**Trypanosoma cruzi Tc00.1047053457251.10 (3-oxo-5-alpha-steroid 4-dehydrogenase, putative)**

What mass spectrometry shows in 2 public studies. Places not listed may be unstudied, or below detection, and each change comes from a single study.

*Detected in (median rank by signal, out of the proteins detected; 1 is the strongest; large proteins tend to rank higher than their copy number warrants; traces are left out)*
• amastigotes — #150 of 4700 (1 study)
• epimastigotes — #300 of 7500 (1 study)
• trypomastigotes — #270 of 3400 (1 study)
• cultured cells — #380 of 1900 (1 study)
• cultured cells — #1000 of 1900 (1 study)